## Cd84, SLAM family member 5, Mus musculus

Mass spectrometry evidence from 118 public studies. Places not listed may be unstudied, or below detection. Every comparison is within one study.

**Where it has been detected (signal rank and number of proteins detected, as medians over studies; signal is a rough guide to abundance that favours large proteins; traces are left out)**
- blood basophils: no. 500 of 3700 (1 study)
- cultured microglia: no. 790 of 7000 (1 study)
- urine: no. 470 of 2000 (1 study)
- bone marrow-derived macrophages: no. 880 of 5100 (11 studies, middle half 690 to 1300)
- liver-recruited macrophages: no. 960 of 4600 (1 study)
- Hoxb8-derived macrophages: no. 1100 of 5100 (2 studies, 740 to 1400)
- peritoneal macrophages: no. 1300 of 6800 (1 study)
- N9 microglia: no. 1500 of 6300 (1 study)
- gonadal white adipocytes: no. 1700 of 7600 (1 study)
- cerebrospinal fluid: no. 880 of 1900 (3 studies, 800 to 1100)
- peritoneal exudate cells: no. 1400 of 4700 (1 study)
- bone marrow-derived macrophages (Mus musculus with Mycobacterium avium): no. 960 of 2100 (1 study)
- alveolar macrophages: no. 1300 of 4000 (1 study)
- IMG microglial cells: no. 2000 of 7700 (2 studies, 1800 to 2100)
- splenic red pulp macrophages: no. 1900 of 6400 (1 study)
- peritoneal mast cells: no. 1700 of 4700 (1 study)
- liver sinusoidal endothelial cells: no. 2000 of 6500 (1 study)
- Th17 cells: no. 1900 of 6000 (1 study)
- macrophages: no. 1900 of 5500 (2 studies, 520 to 3300)
- bone marrow-derived dendritic cells: no. 1600 of 2900 (2 studies, 1300 to 1800)
- lymph node T cells: no. 2400 of 7000 (1 study)
- bone marrow-derived dendritic cells (Mus musculus with Murine coronavirus): no. 1500 of 2600 (1 study)
- bone marrow neutrophils: no. 2000 of 4100 (2 studies, 1500 to 2400)
- immortalized bone marrow-derived macrophages: no. 2100 of 4600 (2 studies, 2000 to 2200)
- natural killer cells: no. 2100 of 4600 (2 studies, 2000 to 2200)
- preosteoclasts: no. 2400 of 5600 (1 study)
- naive CD8+ T cells: no. 2200 of 4700 (2 studies, 2200 to 2300)
- calvaria: no. 2200 of 4600 (1 study)
- immortalized macrophages: no. 2300 of 4900 (1 study)
- MutuDC cells: no. 2700 of 6400 (1 study)
- BV-2 cells: no. 2900 of 7100 (2 studies, 1800 to 4000)
- CD4+ T cells: no. 2900 of 7100 (6 studies, 2200 to 4100)
- B cells: no. 2900 of 6800 (2 studies)
- γδT17 cells: no. 2700 of 6100 (1 study)
- T-cell blasts: no. 2300 of 4100 (1 study)
- Hoxb8-derived neutrophils: no. 2200 of 3900 (1 study)
- lung neutrophils: no. 2200 of 4000 (2 studies, 2000 to 2500)
- Ba/F3 cells: no. 2700 of 5700 (1 study)
- spinal cord macrophages: no. 3400 of 8400 (1 study)
- lung tumor: no. 2800 of 5500 (1 study)
- Th2 cells: no. 3200 of 7200 (2 studies, 3000 to 3400)
- osteoclasts: no. 2200 of 3400 (1 study)
- spleen: no. 3500 of 8100 (7 studies, 2300 to 5200)
- microglia: no. 3000 of 6000 (8 studies, middle half 1800 to 3700)
- blood myeloid cells: no. 3000 of 6000 (1 study)
- femur: no. 3100 of 6200 (1 study)
- bone marrow: no. 3600 of 7600 (2 studies, 3000 to 4200)
- pelvis: no. 3200 of 6100 (1 study)
- marginal zone B cells: no. 2900 of 4900 (1 study)
- splenic marginal zone B cells: no. 2900 of 4900 (1 study)
- preMegE bone marrow progenitors: no. 2700 of 4200 (1 study)
- activated B cells: no. 3700 of 7800 (2 studies, 3500 to 3900)
- T cells: no. 3600 of 7400 (1 study)
- lung: no. 3200 of 5100 (4 studies, 500 to 6100)
- forearm bone: no. 3600 of 6400 (1 study)
- mast cells: no. 3700 of 6600 (1 study)
- J774A.1 cells: no. 3500 of 5900 (1 study)
- bone marrow inflammatory monocytes: no. 3800 of 6700 (1 study)
- spleen B cells: no. 3500 of 5900 (2 studies, 3400 to 3700)
- hematopoietic progenitor cells: no. 3800 of 6600 (1 study)
- CD8+ T cells: no. 3800 of 6800 (9 studies, middle half 3600 to 3900)
- liver: no. 4100 of 7800 (4 studies, 3600 to 5800)
- thymus: no. 4200 of 7900 (2 studies, 3400 to 5100)
- visceral adipose tissue: no. 4500 of 8700 (1 study)
- embryonic fibroblasts: no. 4600 of 8800 (1 study)
- cytotoxic T cells: no. 4300 of 6600 (1 study)

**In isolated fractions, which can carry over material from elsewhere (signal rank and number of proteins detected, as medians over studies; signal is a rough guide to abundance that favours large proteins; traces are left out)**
- bone marrow-derived macrophages, phagosomes: no. 200 of 2100 (1 study)
- T-cell blasts, T-cell immunological synaptosomes: no. 430 of 3300 (1 study)
- T-cell blasts, exosomes: no. 460 of 3100 (1 study)
- cytotoxic T cells, extracellular vesicles: no. 440 of 1500 (1 study)
- bone marrow, membranes: no. 1700 of 8500 (1 study)

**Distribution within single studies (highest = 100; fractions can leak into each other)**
- lung 100, spleen 46, thymus 36
- cultured microglia 100, BV-2 cells 24, microglia 5

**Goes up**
- activated vs naive — primary B cells from mouse lymph nodes — 1.7-fold (n=3)
- anti-CD40 (40 h) vs naive — B cells purified from lymph nodes of adult C57BL/6 mice — 2.2-fold (n=3)
- midostaurin (100 nM, 24 h) vs untreated — subcellular fractions of mouse Ba/F3 cells expressing FLT3-ITD in the juxtamembrane domain — 2.5-fold (n=3)
- 12 days after Trypanosoma brucei brucei infection vs before infection, in haptoglobin-knockout mice — blood plasma of haptoglobin-knockout mice — 2.4-fold (n=3)
- medium from Atg7 knockout adipocytes vs medium from wild type adipocytes, both on high-fat diet — medium conditioned for 24 h by gonadal white adipose tissue adipocytes from high-fat-diet-fed mice — 1.8-fold (n=4)
- CCl4 vs olive oil control — liver of male C57BL/6 mice — 1.7-fold (n=3)
- bleomycin-induced fibrosis at day 28 vs healthy day 0 — lung tissue of mice — 1.5-fold (n=4)
- IL-4 vs untreated — cultured primary mouse mast cells — 1.9-fold (n=4)
- IgE and IL-4 vs untreated — cultured primary mouse mast cells — 2.1-fold (n=4)
- IL-4 and IL-33 vs untreated — cultured primary mouse mast cells — 2.2-fold (n=4)
- IgE, IL-4 and IL-33 vs untreated — cultured primary mouse mast cells — 1.5-fold (n=4)
- Pkp2 conditional knockout vs control — right ventricle of mice — 1.8-fold (n=5)
- 4 weeks vs 1 week of age — spleen of C57BL/6J mice — 1.7-fold (n=10)

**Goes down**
- LPS (24 h) vs untreated, in wild type cells — immortalized adult-derived mouse microglial (IMG) cells — 2.1-fold (n=3)
- LPS (24 h) vs untreated, in Kdm5b knockout cells — immortalized adult-derived mouse microglial (IMG) cells — 1.9-fold (n=3)
- LPS (6 h) vs untreated — immortalized mouse macrophages (wild type) — 2.9-fold (n=3)
- LPS (24 h) vs untreated — immortalized mouse macrophages (wild type) — 3.5-fold (n=3)
- LPS (6 h) vs untreated, in MARCKS knockout cells — immortalized mouse macrophages with CRISPR MARCKS knockout — 2.1-fold (n=3)
- LPS (24 h) vs untreated, in MARCKS knockout cells — immortalized mouse macrophages with CRISPR MARCKS knockout — 2.9-fold (n=3)
- Slc6a6 (TauT) knockout vs wild type — Lin-negative leukemia stem cells sorted from spleens of leukemic mice — 2-fold (n=5)
- NPLC0393 vs no NPLC0393, both with CCl4 — liver of male C57BL/6 mice — 1.6-fold (n=3)
- lanifibranor (30 mg/kg, 21 days) vs vehicle — liver of female Lal-/- (lysosomal acid lipase-deficient) mice — 1.7-fold (n=4)
- Neisseria OMVs (50 µg/mL, 24 h) vs PBS — mouse macrophages in culture — 1.7-fold (n=3)
- CpG vs mock — MutuDC dendritic cell line from mouse — 2.5-fold (n=3)
- 24 h 2D culture of primary hepatocytes vs whole liver — primary hepatocytes isolated from liver of adult male C57BL/6NTac mice and 2D-cultured vs liver of adult male C57BL/6NTac mice — quantified only in Liver (n=8)

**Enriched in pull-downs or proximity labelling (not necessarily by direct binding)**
- Tim-3-OST pull-down vs wild-type control pull-down, pervanadate for 30 s — Strep-Tactin pull-downs from expanded primary CD4+ T cells of mice — quantified only in Tim-3 30 s (n=3)
- lock-HRP conjugate vs unlinked lock and HRP mixture, on pMHC N4 probes — streptavidin pull-downs of biotin-tagged proteins from OT-1 CD8+ T cells on DNA tension probe surfaces presenting pMHC N4 — 3.3-fold (n=3)

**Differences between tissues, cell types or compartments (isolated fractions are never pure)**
- lung vs kidney — Mus musculus — quantified only in lung (n=3)
- lung vs liver, ZT7 — Mus musculus nuclear extract — 7.2-fold higher (n=3)
- preCFU-E vs preMegE, both wild type — Mus musculus — 2.7-fold lower (n=3)
- TIS vs parental cell lysate — Mus musculus T-cell blasts — 24-fold higher (n=3)
- exosomes vs parental cell lysate — Mus musculus T-cell blasts — 32-fold higher (n=3)
- TIS vs parental cell lysate — Mus musculus T-cell blasts — 26-fold higher (n=3)
- exosomes vs parental cell lysate — Mus musculus T-cell blasts — 18-fold higher (n=3)

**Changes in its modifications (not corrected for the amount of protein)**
- S260 phosphorylation (Q18PI6): JAK2 V617F vs wild-type JAK2, both untreated — mouse Ba/F3 pro-B cells expressing JAK2 — 2.1-fold lower (n=4)
- S260 phosphorylation (Q18PI6): ruxolitinib and EPO vs EPO alone, wild-type JAK2 — mouse Ba/F3 pro-B cells expressing JAK2 — 2.2-fold lower (n=4)
- S260 phosphorylation (Q18PI6): Ybx1 shRNA knockdown vs non-targeting shRNA — mouse Ba/F3 pro-B cells expressing JAK2 V617F — 1.6-fold lower (n=4)
- Y265 phosphorylation (Q18PI6): TCR stimulation (15 s) vs unstimulated — short-term expanded primary CD4+ T cells from mouse lymph nodes and spleen — 3-fold lower (n=3)
- Y265 phosphorylation (Q18PI6): TCR stimulation (120 s) vs unstimulated — short-term expanded primary CD4+ T cells from mouse lymph nodes and spleen — 2.6-fold lower (n=3)
- Y265 phosphorylation (Q18PI6): TCR stimulation (300 s) vs unstimulated — short-term expanded primary CD4+ T cells from mouse lymph nodes and spleen — 3.1-fold lower (n=3)
- Y265 phosphorylation (Q18PI6): partial hepatectomy vs control — liver of mice — 2.4-fold higher (n=7)
- Y280 phosphorylation (Q18PI6): ruxolitinib and EPO vs EPO alone, wild-type JAK2 — mouse Ba/F3 pro-B cells expressing JAK2 — quantified only in WT RUX+EPO (n=4)
- Y280 phosphorylation (Q18PI6): partial hepatectomy vs control — liver of mice — 2.4-fold higher (n=7)